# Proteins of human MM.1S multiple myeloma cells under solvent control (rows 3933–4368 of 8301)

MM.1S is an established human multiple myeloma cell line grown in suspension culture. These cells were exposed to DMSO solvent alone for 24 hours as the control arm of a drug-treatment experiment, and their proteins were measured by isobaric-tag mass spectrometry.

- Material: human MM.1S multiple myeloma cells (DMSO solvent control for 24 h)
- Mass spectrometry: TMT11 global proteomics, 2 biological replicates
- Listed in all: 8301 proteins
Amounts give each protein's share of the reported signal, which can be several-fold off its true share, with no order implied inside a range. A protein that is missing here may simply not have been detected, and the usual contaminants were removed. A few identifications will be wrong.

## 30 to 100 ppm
symbol	protein_id	name
ABCC4	O15439	ATP-binding cassette sub-family C member 4
ACADS	P16219	Short-chain specific acyl-CoA dehydrogenase, mitochondrial
ACOT8	O14734	Acyl-coenzyme A thioesterase 8
ACP2	P11117	Lysosomal acid phosphatase
ACSF2	Q96CM8	Medium-chain acyl-CoA ligase ACSF2, mitochondrial
ACSS2	Q9NR19	Acetyl-coenzyme A synthetase, cytoplasmic
ACYP1	P07311	Acylphosphatase-1
ADAM17	P78536	Disintegrin and metalloproteinase domain-containing protein 17
ADPGK	Q9BRR6	ADP-dependent glucokinase
AGO1	Q9UL18	Protein argonaute-1
AIFM2	Q9BRQ8	Ferroptosis suppressor protein 1
AK6	Q9Y3D8	Adenylate kinase isoenzyme 6
AKT1	P31749	RAC-alpha serine/threonine-protein kinase
AMPD3	Q01432	AMP deaminase 3
ANAPC4	Q9UJX5	Anaphase-promoting complex subunit 4
ANGEL2	Q5VTE6	Protein angel homolog 2
ANKIB1	Q9P2G1	Ankyrin repeat and IBR domain-containing protein 1
ANKMY2	Q8IV38	Ankyrin repeat and MYND domain-containing protein 2
ANKRD13A	Q8IZ07	Ankyrin repeat domain-containing protein 13A
ANKRD16	Q6P6B7	Ankyrin repeat domain-containing protein 16
ANKS1A	Q92625	Ankyrin repeat and SAM domain-containing protein 1A
ANO6	Q4KMQ2	Anoctamin-6
AP3M2	P53677	AP-3 complex subunit mu-2
AP3S2/ARPIN	P59780	AP-3 complex subunit sigma-2
APBB1IP	Q7Z5R6	Amyloid beta A4 precursor protein-binding family B member 1-interacting protein
APOBEC3D	Q96AK3	DNA dC->dU-editing enzyme APOBEC-3D
ARRB2	P32121	Beta-arrestin-2
ASPH	Q12797	Aspartyl/asparaginyl beta-hydroxylase
ATG2B	Q96BY7	Autophagy-related protein 2 homolog B
ATG4A	Q8WYN0	Cysteine protease ATG4A
ATP2B1	P20020	Plasma membrane calcium-transporting ATPase 1
ATP5MK	Q96IX5	ATP synthase F(0) complex subunit k, mitochondrial
ATP6V1F	Q16864	V-type proton ATPase subunit F
ATP8B2	P98198	Phospholipid-transporting ATPase ID
AUH	Q13825	Methylglutaconyl-CoA hydratase, mitochondrial
AUP1	Q9Y679	Lipid droplet-regulating VLDL assembly factor AUP1
BACH1	O14867	Transcription regulator protein BACH1
BAG3	O95817	BAG family molecular chaperone regulator 3
BCAP29	Q9UHQ4	B-cell receptor-associated protein 29
BEND3	Q5T5X7	BEN domain-containing protein 3
BIRC5	O15392	Baculoviral IAP repeat-containing protein 5
BLNK	Q8WV28	B-cell linker protein
BRAF	H7C560	non-specific serine/threonine protein kinase
BRD3	Q15059	Bromodomain-containing protein 3
BRPF1	P55201	Peregrin
C11orf68	Q9H3H3	UPF0696 protein C11orf68
C19orf47	Q8N9M1	Uncharacterized protein C19orf47
C2orf49	Q9BVC5	Ashwin
C2orf76	Q3KRA6	UPF0538 protein C2orf76
C3orf38	Q5JPI3	Uncharacterized protein C3orf38
CA2	P00918	Carbonic anhydrase 2
CAAP1	Q9H8G2	Caspase activity and apoptosis inhibitor 1
CABLES1	Q8TDN4	CDK5 and ABL1 enzyme substrate 1
CALCOCO1	Q9P1Z2	Calcium-binding and coiled-coil domain-containing protein 1
CARNMT1	Q8N4J0	Carnosine N-methyltransferase
CASC3	O15234	Protein CASC3
CASK	A0A2U3TZN6	Peripheral plasma membrane protein CASK
CCDC134	Q9H6E4	Coiled-coil domain-containing protein 134
CCDC50	Q8IVM0	Coiled-coil domain-containing protein 50
CCDC51	Q96ER9	Mitochondrial potassium channel
CCDC61	Q9Y6R9	Centrosomal protein CCDC61
CCNA2	P20248	Cyclin-A2
CCNY	Q8ND76	Cyclin-Y
CDC25C	P30307	M-phase inducer phosphatase 3
CDCA7L	Q96GN5	Cell division cycle-associated 7-like protein
CENPK	Q9BS16	Centromere protein K
CEP192	Q8TEP8	Centrosomal protein of 192 kDa
CEP57	Q86XR8	Centrosomal protein of 57 kDa
CEP85	Q6P2H3	Centrosomal protein of 85 kDa
CHLSN	Q9BRJ6	Protein cholesin
CHMP1A	Q9HD42	Charged multivesicular body protein 1a
CHMP1B	Q7LBR1	Charged multivesicular body protein 1b
CHPF2	Q9P2E5	Chondroitin sulfate glucuronyltransferase
CIAO3	Q9H6Q4	Cytosolic iron-sulfur assembly component 3
CKS1B	P61024	Cyclin-dependent kinases regulatory subunit 1
CLMN	Q96JQ2	Calmin
CLN5	O75503	Bis(monoacylglycero)phosphate synthase CLN5
CLSPN	Q9HAW4	Claspin
CMBL	Q96DG6	Carboxymethylenebutenolidase homolog
CMTR2	Q8IYT2	Cap-specific mRNA (nucleoside-2'-O-)-methyltransferase 2
CNOT11	Q9UKZ1	CCR4-NOT transcription complex subunit 11
COMMD1	Q8N668	COMM domain-containing protein 1
COMTD1	Q86VU5	Catechol O-methyltransferase domain-containing protein 1
COX6C	P09669	Cytochrome c oxidase subunit 6C
CPEB4	Q17RY0	Cytoplasmic polyadenylation element-binding protein 4
CRYZL1	O95825	Quinone oxidoreductase-like protein 1
CSNK1A1	P48729	Casein kinase I isoform alpha
CSNK1G2	P78368	Casein kinase I isoform gamma-2
CSTF2	P33240	Cleavage stimulation factor subunit 2
CTSS	P25774	Cathepsin S
CTU2	Q2VPK5	Cytoplasmic tRNA 2-thiolation protein 2
CXorf38	Q8TB03	Uncharacterized protein CXorf38
CXXC1	Q9P0U4	CXXC-type zinc finger protein 1
DAXX	Q9UER7	Death domain-associated protein 6
DCAF6	Q58WW2	DDB1- and CUL4-associated factor 6
DCP2	Q8IU60	m7GpppN-mRNA hydrolase
DECR2	Q9NUI1	Peroxisomal 2,4-dienoyl-CoA reductase [(3E)-enoyl-CoA-producing]
DENND10/DENND10P1	Q8TCE6	DENN domain-containing protein 10
DENND1A	Q8TEH3	DENN domain-containing protein 1A
DHCR7	Q9UBM7	7-dehydrocholesterol reductase
DHRS1	Q96LJ7	Dehydrogenase/reductase SDR family member 1
DHRS11	Q6UWP2	Dehydrogenase/reductase SDR family member 11
DIS3L	Q8TF46	DIS3-like exonuclease 1
DLGAP4	Q9Y2H0	Disks large-associated protein 4
DNAJA3	Q96EY1	DnaJ homolog subfamily A member 3, mitochondrial
DNAJB12	Q9NXW2	DnaJ homolog subfamily B member 12
DNAJB14	Q8TBM8	DnaJ homolog subfamily B member 14
DNAJB6	O75190	DnaJ homolog subfamily B member 6
DNAJC17	Q9NVM6	DnaJ homolog subfamily C member 17
DNMT3A	Q9Y6K1	DNA (cytosine-5)-methyltransferase 3A
DNPH1	O43598	5-hydroxymethyl-dUMP N-hydrolase
DNTTIP1	Q9H147	Deoxynucleotidyltransferase terminal-interacting protein 1
DPH2	Q9BQC3	2-(3-amino-3-carboxypropyl)histidine synthase subunit 2
DPH5	Q9H2P9	Diphthine methyl ester synthase
DSCC1	Q9BVC3	Sister chromatid cohesion protein DCC1
DUSP22	Q9NRW4	Dual specificity protein phosphatase 22
ECSIT	Q9BQ95	Evolutionarily conserved signaling intermediate in Toll pathway, mitochondrial
EDEM1	Q92611	ER degradation-enhancing alpha-mannosidase-like protein 1
EEF2K	O00418	Eukaryotic elongation factor 2 kinase
EHBP1	Q8NDI1	EH domain-binding protein 1
EIPR1	Q53HC9	EARP and GARP complex-interacting protein 1
ELP4	Q96EB1	Elongator complex protein 4
EMC7	Q9NPA0	Endoplasmic reticulum membrane protein complex subunit 7
EMC8	O43402	ER membrane protein complex subunit 8
ENY2	Q9NPA8	Transcription and mRNA export factor ENY2
ETNK1	Q9HBU6	Ethanolamine kinase 1
EXOC6B	Q9Y2D4	Exocyst complex component 6B
EXOSC1	Q9Y3B2	Exosome complex component CSL4
EXOSC5	Q9NQT4	Exosome complex component RRP46
FAM111A	Q96PZ2	Serine protease FAM111A
FBXW11	Q9UKB1	F-box/WD repeat-containing protein 11
FRA10AC1	Q70Z53	Protein FRA10AC1
FTSJ1	Q9UET6	tRNA (cytidine(32)/guanosine(34)-2'-O)-methyltransferase
FUCA2	Q9BTY2	Plasma alpha-L-fucosidase
GABARAPL2	P60520	Gamma-aminobutyric acid receptor-associated protein-like 2
GABPB1	Q06547	GA-binding protein subunit beta-1
GCFC2	P16383	Intron Large complex component GCFC2
GCLM	P48507	Glutamate--cysteine ligase regulatory subunit
GGT1/GGT3P	P19440	Glutathione hydrolase 1 proenzyme
GMFB	P60983	Glia maturation factor beta
GOLGA5	Q8TBA6	Golgin subfamily A member 5
GSTCD	Q8NEC7	Glutathione S-transferase C-terminal domain-containing protein
HACD3	Q9P035	Very-long-chain (3R)-3-hydroxyacyl-CoA dehydratase 3
HAUS3	Q68CZ6	HAUS augmin-like complex subunit 3
HAUS5	O94927	HAUS augmin-like complex subunit 5
HAUS6	Q7Z4H7	HAUS augmin-like complex subunit 6
HAX1	O00165	HCLS1-associated protein X-1
HECTD4	Q9Y4D8	Probable E3 ubiquitin-protein ligase HECTD4
HIF1AN	Q9NWT6	Hypoxia-inducible factor 1-alpha inhibitor
HMG20A	Q9NP66	High mobility group protein 20A
HMGN2	P05204	Non-histone chromosomal protein HMG-17
HSBP1	O75506	Heat shock factor-binding protein 1
HSD17B8	Q92506	(3R)-3-hydroxyacyl-CoA dehydrogenase
HUS1	O60921	Checkpoint protein HUS1
IAH1	Q2TAA2	Isoamyl acetate-hydrolyzing esterase 1 homolog
ICAM1	P05362	Intercellular adhesion molecule 1
ICE1	Q9Y2F5	Little elongation complex subunit 1
ICE2	Q659A1	Little elongation complex subunit 2
IGSF8	Q969P0	Immunoglobulin superfamily member 8
INA	Q16352	Alpha-internexin
ING3	Q9NXR8	Inhibitor of growth protein 3
INPP5B	P32019	Type II inositol 1,4,5-trisphosphate 5-phosphatase
IRAK1	P51617	Interleukin-1 receptor-associated kinase 1
ISG20L2	Q9H9L3	Interferon-stimulated 20 kDa exonuclease-like 2
ITGAL	P20701	Integrin alpha-L
JMJD6	Q6NYC1	Bifunctional arginine demethylase and lysyl-hydroxylase JMJD6
KANSL1	Q7Z3B3	KAT8 regulatory NSL complex subunit 1
KAT8	Q9H7Z6	Histone acetyltransferase KAT8
KATNA1	O75449	Katanin p60 ATPase-containing subunit A1
KCTD10	Q9H3F6	BTB/POZ domain-containing adapter for CUL3-mediated RhoA degradation protein 3
KCTD18	Q6PI47	BTB/POZ domain-containing protein KCTD18
KDM6A	O15550	Lysine-specific demethylase 6A
KIAA1143	Q96AT1	Uncharacterized protein KIAA1143
KLHL7	Q8IXQ5	Kelch-like protein 7
KTI12	Q96EK9	Protein KTI12 homolog
KYAT1	Q16773	Kynurenine--oxoglutarate transaminase 1
LAMP2	P13473	Lysosome-associated membrane glycoprotein 2
LDAH	Q9H6V9	Lipid droplet-associated hydrolase
LIN9	Q5TKA1	Protein lin-9 homolog
LIPE	Q05469	Hormone-sensitive lipase
LMF2	Q9BU23	Lipase maturation factor 2
LNPK	Q9C0E8	Endoplasmic reticulum junction formation protein lunapark
LONP2	Q86WA8	Lon protease homolog 2, peroxisomal
LRRFIP2	Q9Y608	Leucine-rich repeat flightless-interacting protein 2
LSM12	Q3MHD2	Protein LSM12
LY9	Q9HBG7	T-lymphocyte surface antigen Ly-9
MADD	Q8WXG6	MAP kinase-activating death domain protein
MAIP1	Q8WWC4	m-AAA protease-interacting protein 1, mitochondrial
MAN1A2	O60476	Mannosyl-oligosaccharide 1,2-alpha-mannosidase IB
MAP2K6	P52564	Dual specificity mitogen-activated protein kinase kinase 6
MAP3K4	Q9Y6R4	Mitogen-activated protein kinase kinase kinase 4
MAP3K7	O43318	Mitogen-activated protein kinase kinase kinase 7
MAVS	Q7Z434	Mitochondrial antiviral-signaling protein
MB21D2	Q8IYB1	Nucleotidyltransferase MB21D2
MCU	Q8NE86	Calcium uniporter protein, mitochondrial
MECR	Q9BV79	Enoyl-[acyl-carrier-protein] reductase, mitochondrial
MED10	Q9BTT4	Mediator of RNA polymerase II transcription subunit 10
MED13	Q9UHV7	Mediator of RNA polymerase II transcription subunit 13
MELTF	P08582	Melanotransferrin
METTL1	Q9UBP6	tRNA (guanine-N(7)-)-methyltransferase
METTL18	O95568	Histidine protein methyltransferase 1 homolog
MFGE8	Q08431	Lactadherin
MGAT5	Q09328	Alpha-1,6-mannosylglycoprotein 6-beta-N-acetylglucosaminyltransferase A
MGME1	Q9BQP7	Mitochondrial genome maintenance exonuclease 1
MGMT	P16455	Methylated-DNA--protein-cysteine methyltransferase
MIS12	Q9H081	Protein MIS12 homolog
MLLT1	Q03111	Protein ENL
MLST8	Q9BVC4	Target of rapamycin complex subunit LST8
MND1	Q9BWT6	Meiotic nuclear division protein 1 homolog
MOCS2	O96007	Molybdopterin synthase catalytic subunit
MOCS3	O95396	Adenylyltransferase and sulfurtransferase MOCS3
MPHOSPH6	Q99547	M-phase phosphoprotein 6
MRPL27	Q9P0M9	Large ribosomal subunit protein bL27m
MRPL48	Q96GC5	Large ribosomal subunit protein mL48
MRPL49	Q13405	Large ribosomal subunit protein mL49
MRPS18A	Q9NVS2	Large ribosomal subunit protein mL66
MRPS2	Q9Y399	Small ribosomal subunit protein uS2m
MTARC2	Q969Z3	Mitochondrial amidoxime reducing component 2
MTHFR	P42898	Methylenetetrahydrofolate reductase (NADPH)
MTHFS	P49914	5-formyltetrahydrofolate cyclo-ligase
MTMR2	Q13614	Phosphatidylinositol-3,5-bisphosphate 3-phosphatase MTMR2
MTMR6	Q9Y217	Phosphatidylinositol-3,5-bisphosphate 3-phosphatase MTMR6
MTRES1	Q9P0P8	Mitochondrial transcription rescue factor 1
MTRR	Q9UBK8	Methionine synthase reductase
MVK	Q03426	Mevalonate kinase
NDUFB5	O43674	NADH dehydrogenase [ubiquinone] 1 beta subcomplex subunit 5, mitochondrial
NDUFS6	O75380	NADH dehydrogenase [ubiquinone] iron-sulfur protein 6, mitochondrial
NEK1	Q96PY6	Serine/threonine-protein kinase Nek1
NEO1	Q92859	Neogenin
NEPRO	Q6NW34	Nucleolus and neural progenitor protein
NFATC3	Q12968	Nuclear factor of activated T-cells, cytoplasmic 3
NFU1	Q9UMS0	NFU1 iron-sulfur cluster scaffold homolog, mitochondrial
NHP2	Q9NX24	H/ACA ribonucleoprotein complex subunit 2
NISCH	Q9Y2I1	Nischarin
NME3	Q13232	Nucleoside diphosphate kinase 3
NOP10	Q9NPE3	H/ACA ribonucleoprotein complex subunit 3
NPAT	Q14207	Protein NPAT
NPC1	O15118	NPC intracellular cholesterol transporter 1
NQO2	P16083	Ribosyldihydronicotinamide dehydrogenase [quinone]
NR2C2	P49116	Nuclear receptor subfamily 2 group C member 2
NR2C2AP	Q86WQ0	Nuclear receptor 2C2-associated protein
NRBF2	Q96F24	Nuclear receptor-binding factor 2
NSL1	Q96IY1	Kinetochore-associated protein NSL1 homolog
NSMAF	Q92636	Protein FAN
NSMCE2	Q96MF7	E3 SUMO-protein ligase NSE2
NT5DC3	Q86UY8	5'-nucleotidase domain-containing protein 3
NTAN1	Q96AB6	Protein N-terminal asparagine amidohydrolase
NTHL1	P78549	Endonuclease III-like protein 1
NUDT9	Q9BW91	ADP-ribose pyrophosphatase, mitochondrial
NUP58	Q9BVL2	Nucleoporin p58/p45
OXA1L	Q15070	Mitochondrial inner membrane protein OXA1L
P3H1	Q32P28	Prolyl 3-hydroxylase 1
PAIP2	Q9BPZ3	Polyadenylate-binding protein-interacting protein 2
PAN2	Q504Q3	PAN2-PAN3 deadenylation complex catalytic subunit PAN2
PARP14	Q460N5	Protein mono-ADP-ribosyltransferase PARP14
PAWR	Q96IZ0	PRKC apoptosis WT1 regulator protein
PAXX	Q9BUH6	Protein PAXX
PCLAF	Q15004	PCNA-associated factor
PCMTD1	Q96MG8	Protein-L-isoaspartate O-methyltransferase domain-containing protein 1
PDXP	Q96GD0	Chronophin
PECR	Q9BY49	Peroxisomal trans-2-enoyl-CoA reductase
PEF1	Q9UBV8	Peflin
PEX14	O75381	Peroxisomal membrane protein PEX14
PEX3	P56589	Peroxisomal biogenesis factor 3
PGRMC1	O00264	Membrane-associated progesterone receptor component 1
PHKG2	P15735	Phosphorylase b kinase gamma catalytic chain, liver/testis isoform
PIAS4	Q8N2W9	E3 SUMO-protein ligase PIAS4
PIK3CA	P42336	Phosphatidylinositol 4,5-bisphosphate 3-kinase catalytic subunit alpha isoform
PIK3R1	P27986	Phosphatidylinositol 3-kinase regulatory subunit alpha
PINX1	Q96BK5	PIN2/TERF1-interacting telomerase inhibitor 1
PLBD2	Q8NHP8	Putative phospholipase B-like 2
PLCB3	Q01970	1-phosphatidylinositol 4,5-bisphosphate phosphodiesterase beta-3
PLEKHM2	Q8IWE5	Pleckstrin homology domain-containing family M member 2
PLS3	P13797	Plastin-3
PLXNA1	Q9UIW2	Plexin-A1
PMF1	Q6P1K2	Polyamine-modulated factor 1
PMS2	P54278	Mismatch repair endonuclease PMS2
PNISR	Q8TF01	Arginine/serine-rich protein PNISR
PNPO	Q9NVS9	Pyridoxine-5'-phosphate oxidase
POGK	Q9P215	Pogo transposable element with KRAB domain
POLE	Q07864	DNA polymerase epsilon catalytic subunit A
PON2	Q15165	Serum paraoxonase/arylesterase 2
PPHLN1	Q8NEY8	Periphilin-1
PPIL1	Q9Y3C6	Peptidyl-prolyl cis-trans isomerase-like 1
PPIL4	Q8WUA2	Peptidyl-prolyl cis-trans isomerase-like 4
PPOX	P50336	Protoporphyrinogen oxidase
PPP2R5A	Q15172	Serine/threonine-protein phosphatase 2A 56 kDa regulatory subunit alpha isoform
PPP3CC	P48454	Serine/threonine-protein phosphatase 2B catalytic subunit gamma isoform
PRMT3	O60678	Protein arginine N-methyltransferase 3
PRUNE1	Q86TP1	Exopolyphosphatase PRUNE1
PSMB10	P40306	Proteasome subunit beta type-10
PSMD9	O00233	26S proteasome non-ATPase regulatory subunit 9
PTBP3	O95758	Polypyrimidine tract-binding protein 3
PTRH2	Q9Y3E5	Peptidyl-tRNA hydrolase 2, mitochondrial
PURA	Q00577	Transcriptional activator protein Pur-alpha
QTRT1	Q9BXR0	Queuine tRNA-ribosyltransferase catalytic subunit 1
RAB30	Q15771	Ras-related protein Rab-30
RAB4A	P20338	Ras-related protein Rab-4A
RAB5A	P20339	Ras-related protein Rab-5A
RAB9A	P51151	Ras-related protein Rab-9A
RABGGTB	P53611	Geranylgeranyl transferase type-2 subunit beta
RALGAPA1	Q6GYQ0	Ral GTPase-activating protein subunit alpha-1
RBCK1	Q9BYM8	RanBP-type and C3HC4-type zinc finger-containing protein 1
RBL1	P28749	Retinoblastoma-like protein 1
RBL2	Q08999	Retinoblastoma-like protein 2
RBM3	P98179	RNA-binding protein 3
RBSN	Q9H1K0	Rabenosyn-5
RBX1	P62877	E3 ubiquitin-protein ligase RBX1
RDH11	Q8TC12	Retinol dehydrogenase 11
RENBP	P51606	N-acylglucosamine 2-epimerase
RFX1	P22670	MHC class II regulatory factor RFX1
RGS3	P49796	Regulator of G-protein signaling 3
RIMOC1	A6NDU8	RAB7A-interacting MON1-CCZ1 complex subunit 1
RIPK3	Q9Y572	Receptor-interacting serine/threonine-protein kinase 3
RMND5A	Q9H871	E3 ubiquitin-protein transferase RMND5A
RNF2	Q99496	E3 ubiquitin-protein ligase RING2
RPE	Q96AT9	Ribulose-phosphate 3-epimerase
RPL27A	P46776	Large ribosomal subunit protein uL15
RPP40	O75818	Ribonuclease P protein subunit p40
RPS29	P62273	Small ribosomal subunit protein uS14
RPS6KA4	O75676	Ribosomal protein S6 kinase alpha-4
RPUSD3	Q6P087	Mitochondrial mRNA pseudouridine synthase RPUSD3
RPUSD4	Q96CM3	Pseudouridylate synthase RPUSD4, mitochondrial
RRAGA	Q7L523	Ras-related GTP-binding protein A
RRP7A	Q9Y3A4	Ribosomal RNA-processing protein 7 homolog A
RTN4IP1	Q8WWV3	NAD(P)H oxidoreductase RTN4IP1, mitochondrial
RUSF1	Q96GQ5	RUS family member 1
RWDD4	Q6NW29	RWD domain-containing protein 4
RYBP	Q8N488	RING1 and YY1-binding protein
S100A11	P31949	Protein S100-A11
SCAMP1	O15126	Secretory carrier-associated membrane protein 1
SEC11A	P67812	Signal peptidase complex catalytic subunit SEC11A
SECISBP2L	Q93073	Selenocysteine insertion sequence-binding protein 2-like
SELENOH	Q8IZQ5	Selenoprotein H
SEMA4D	Q92854	Semaphorin-4D
SENP1	Q9P0U3	Sentrin-specific protease 1
SEPTIN11	Q9NVA2	Septin-11
SESN1	Q9Y6P5	Sestrin-1
SETMAR	Q53H47	Histone-lysine N-methyltransferase SETMAR
SF3B4	Q15427	Splicing factor 3B subunit 4
SH3BP5L	Q7L8J4	SH3 domain-binding protein 5-like
SHPK	Q9UHJ6	Sedoheptulokinase
SLBP	Q14493	Histone RNA hairpin-binding protein
SLC16A1	P53985	Monocarboxylate transporter 1
SLC25A12	O75746	Electrogenic aspartate/glutamate antiporter SLC25A12, mitochondrial
SLC25A19	Q9HC21	Mitochondrial thiamine pyrophosphate carrier
SLC27A4	Q6P1M0	Long-chain fatty acid transport protein 4
SLC38A5	Q8WUX1	Sodium-coupled neutral amino acid transporter 5
SMAD5	Q99717	Mothers against decapentaplegic homolog 5
SMARCAL1	Q9NZC9	SWI/SNF-related matrix-associated actin-dependent regulator of chromatin subfamily A-like protein 1
SMG5	Q9UPR3	Nonsense-mediated mRNA decay factor SMG5
SMG6	Q86US8	Telomerase-binding protein EST1A
SMG9	Q9H0W8	Nonsense-mediated mRNA decay factor SMG9
SMPD4	Q9NXE4	Sphingomyelin phosphodiesterase 4
SNAPC4	Q5SXM2	snRNA-activating protein complex subunit 4
SNX4	O95219	Sorting nexin-4
SP1	P08047	Transcription factor Sp1
SPG11	Q96JI7	Spatacsin
SPINT1	O43278	Kunitz-type protease inhibitor 1
SPRYD4	Q8WW59	SPRY domain-containing protein 4
SPTLC1	O15269	Serine palmitoyltransferase 1
SSU72	Q9NP77	RNA polymerase II subunit A C-terminal domain phosphatase SSU72
STK11IP	Q8N1F8	Serine/threonine-protein kinase 11-interacting protein
STK3	Q13188	Serine/threonine-protein kinase 3
STX12	Q86Y82	Syntaxin-12
STX4	Q12846	Syntaxin-4
SUDS3	Q9H7L9	Sin3 histone deacetylase corepressor complex component SDS3
SUV39H1	O43463	Histone-lysine N-methyltransferase SUV39H1
SYF2	O95926	Pre-mRNA-splicing factor SYF2
SYNGR2	O43760	Synaptogyrin-2
TADA3	O75528	Transcriptional adapter 3
TAF9	Q16594	Transcription initiation factor TFIID subunit 9
TAOK1	Q7L7X3	Serine/threonine-protein kinase TAO1
TAPBP	O15533	Tapasin
TASOR2	Q5VWN6	Protein TASOR 2
TBC1D22A	Q8WUA7	TBC1 domain family member 22A
TCF25	Q9BQ70	Ribosome quality control complex subunit TCF25
TCP11L1	Q9NUJ3	T-complex protein 11-like protein 1
TEX9	Q8N6V9	Testis-expressed protein 9
TFAP4	Q01664	Transcription factor AP-4
TGFBRAP1	Q8WUH2	Transforming growth factor-beta receptor-associated protein 1
THAP12	O43422	52 kDa repressor of the inhibitor of the protein kinase
TLK1	Q9UKI8	Serine/threonine-protein kinase tousled-like 1
TMEM102	Q8N9M5	Transmembrane protein 102
TMEM209	Q96SK2	Transmembrane protein 209
TMEM263	Q8WUH6	Transmembrane protein 263
TMEM30A	Q9NV96	Cell cycle control protein 50A
TMSB10	P63313	Thymosin beta-10
TOMM20	Q15388	Mitochondrial import receptor subunit TOM20 homolog
TOMM5	Q8N4H5	Mitochondrial import receptor subunit TOM5 homolog
TOR1AIP2	Q8NFQ8	Torsin-1A-interacting protein 2
TOR1B	O14657	Torsin-1B
TPMT	P51580	Thiopurine S-methyltransferase
TRA2A	Q13595	Transformer-2 protein homolog alpha
TRAF6	Q9Y4K3	TNF receptor-associated factor 6
TRAPPC13	A5PLN9	Trafficking protein particle complex subunit 13
TRAPPC5	Q8IUR0	Trafficking protein particle complex subunit 5
TRAPPC6A	O75865	Trafficking protein particle complex subunit 6A
TRIM56	Q9BRZ2	E3 ubiquitin-protein ligase TRIM56
TRIM65	Q6PJ69	E3 ubiquitin-protein ligase TRIM65
TRMT5	Q32P41	tRNA (guanine(37)-N(1))-methyltransferase
TRMT61B	Q9BVS5	tRNA (adenine(58)-N(1))-methyltransferase, mitochondrial
TTC19	Q6DKK2	Tetratricopeptide repeat protein 19, mitochondrial
TUBGCP4	Q9UGJ1	Gamma-tubulin complex component 4
TUT1	Q9H6E5	Speckle targeted PIP5K1A-regulated poly(A) polymerase
TWNK	Q96RR1	Twinkle mtDNA helicase
TXNIP	Q9H3M7	Thioredoxin-interacting protein
UBA7	P41226	Ubiquitin-like modifier-activating enzyme 7
UBE2J1	Q9Y385	Ubiquitin-conjugating enzyme E2 J1
UBE2S	Q16763	Ubiquitin-conjugating enzyme E2 S
UBE2T	Q9NPD8	Ubiquitin-conjugating enzyme E2 T
UNC119B	A6NIH7	Protein unc-119 homolog B
UPF3A	Q9H1J1	Regulator of nonsense transcripts 3A
URGCP	Q8TCY9	Up-regulator of cell proliferation
UTP3	Q9NQZ2	Something about silencing protein 10
VKORC1L1	Q8N0U8	Vitamin K epoxide reductase complex subunit 1-like protein 1
VPS13D	Q5THJ4	Intermembrane lipid transfer protein VPS13D
WASH3P/WASH2P/WASHC1	C4AMC7	Putative WAS protein family homolog 3
WDR45	Q9Y484	WD repeat domain phosphoinositide-interacting protein 4
WDR55	Q9H6Y2	WD repeat-containing protein 55
WDSUB1	Q8N9V3	WD repeat, SAM and U-box domain-containing protein 1
WEE1	P30291	Wee1-like protein kinase
WWC1	Q8IX03	Protein KIBRA
WWP2	O00308	NEDD4-like E3 ubiquitin-protein ligase WWP2
XPO6	Q96QU8	Exportin-6
YKT6	O15498	Synaptobrevin homolog YKT6
ZC2HC1A	Q96GY0	Zinc finger C2HC domain-containing protein 1A
ZDBF2	Q9HCK1	DBF4-type zinc finger-containing protein 2
ZDHHC13	Q8IUH4	Palmitoyltransferase ZDHHC13
ZFYVE19	Q96K21	Abscission/NoCut checkpoint regulator
ZMIZ1	Q9ULJ6	Zinc finger MIZ domain-containing protein 1
ZNF24	P17028	Zinc finger protein 24
ZNF281	Q9Y2X9	Zinc finger protein 281
ZNF330	Q9Y3S2	Zinc finger protein 330
ZNF800	Q2TB10	Zinc finger protein 800
ZWINT	O95229	Outer kinetochore KNL1 complex subunit ZWINT